Homo sapiens JDP2 (Jun dimerization protein 2)

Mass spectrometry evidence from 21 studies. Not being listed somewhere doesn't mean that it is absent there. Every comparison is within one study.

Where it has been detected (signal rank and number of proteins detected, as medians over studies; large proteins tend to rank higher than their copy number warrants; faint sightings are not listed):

* HEK293 cells [#6700 of 11000 (1 study)]

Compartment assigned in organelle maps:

* nucleus, including nucleolus [HCC827 cells, NCI-H322 cells]
* nucleus [NCI-H1568 cells]

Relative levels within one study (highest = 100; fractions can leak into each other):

* HCC70 cells 100, HCC1187 cells 91, HCC1569 cells 82, SK-BR-3 cells 77, down to BT-549 cells 36
* MDA-MB-453 cells 100, HCC1937 cells 88, SUM185PE cells 86, MDA-MB-468 cells 63, down to BT-549 cells 29
* TANOUE cells 100, NALM-6 cells 78, MHH-CALL-3 cells 78, NALL-1 cells 64, down to MOLT-13 cells 9

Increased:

* gefitinib (48 h) vs untreated, both with control siRNA, in human A431 epidermoid carcinoma cells: 1.7x (n=3)
* gefitinib (48 h) vs untreated, both with BCL6 siRNA, in human A431 epidermoid carcinoma cells: 1.4x (n=3)
* Torin plus CK2 inhibitor vs Torin alone, in cultured human cells (FamC set): 1.5x (n=4)
* 10 mM FAC with copper vs untreated, in human Huh7 hepatoma cells: 2.2x (n=4)
* 10 mM FAC with copper vs 10 mM FAC alone, in human Huh7 hepatoma cells: 1.5x (n=4)
* day 17 of differentiation vs day 0 iPSCs, in human Ff-I01 iPSCs differentiated into hepatocyte-like cells in 2D culture: 2.5x (n=2)
* IFN-γ (48 h) vs no IFN-γ, both with PTP4A1 siRNA, in human NCI-H1944 lung adenocarcinoma cells: 1.6x (n=3)
* 2% DMSO vs N2B27 medium without DMSO, in human naive pluripotent stem cells differentiated in 2D culture toward trophectoderm: 1.6x

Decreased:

* Torin vs DMSO, in cultured human cells (FamC set): 1.5x (n=4)
* Torin plus ATR inhibitor vs Torin alone, in cultured human cells (FamC set): 1.5x (n=4)
* Torin plus ATR inhibitor vs Torin alone, in cultured human cells (FamB set): 1.4x (n=4)
* WEHI-092 (10 µM, 6 h) vs DMSO, in human DLD-1 colorectal cancer cells: 1.8x (n=5)
* WEHI-092 (6 h) vs DMSO, in human DLD-1 colorectal adenocarcinoma cells: 1.8x (n=5)
* vaccinia virus 12 h vs 18 h mock, in human HFFF-TERT fibroblasts: 1.8x (n=3)
* vaccinia virus 18 h vs 18 h mock, in human HFFF-TERT fibroblasts: 2.1x (n=3)
* Torin2 (24 h) vs DMSO, in human HMC3 microglial cells: 2.5x (n=3)

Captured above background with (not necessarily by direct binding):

* IRF9-TurboID vs TurboID-GFP, both with IFN-α2 for 20 min, in streptavidin pull-downs of biotinylated proteins from human MRC-5/hTERT lung fibroblasts expressing TurboID fusions: quantified only in IRF9 20 min (n=3)
* IRF9-TurboID vs TurboID-GFP, both with IFN-α2 for 120 min, in streptavidin pull-downs of biotinylated proteins from human MRC-5/hTERT lung fibroblasts expressing TurboID fusions: quantified only in IRF9 120 min (n=3)
* JUN IP in DMSO-treated cells vs JUN IP in JUN-knockout cells, in anti-JUN immunoprecipitates from nuclear extracts of human SAOS-2 cells: 8.8x (n=4)
* FLAG-HA-IRF2BP2 pull-down vs FLAG-HA-GFP pull-down, in anti-FLAG pull-downs from human THP-1 cells expressing FLAG-HA-tagged proteins: quantified only in IRF2BP2 bait (n=4)

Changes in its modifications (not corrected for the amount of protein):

* S145 and/or T148 phosphorylation (Q8WYK2): 2 µM rosiglitazone vs solvent control, in differentiated human SGBS adipocytes at day 12: 2.7x lower (n=4)
* S151 phosphorylation (Q8WYK2): brigatinib (2.5 µM, 24 h) vs untreated, in human OVCAR-8 ovarian cancer cells: 1.5x higher (n=3)
* T148 phosphorylation (Q8WYK2): 30 min anti-IgM stimulation vs unstimulated, both with DMSO solvent, in human BL-2 Burkitt lymphoma cells: 1.8x higher (n=2)
* T148 phosphorylation (Q8WYK2): Salmonella infection (2 h) vs uninfected, in human HCT116 cells: 1.8x higher (n=3)
* T148 phosphorylation (Q8WYK2): brigatinib (2.5 µM, 24 h) vs untreated, in human OVCAR-8 ovarian cancer cells: 1.6x higher (n=3)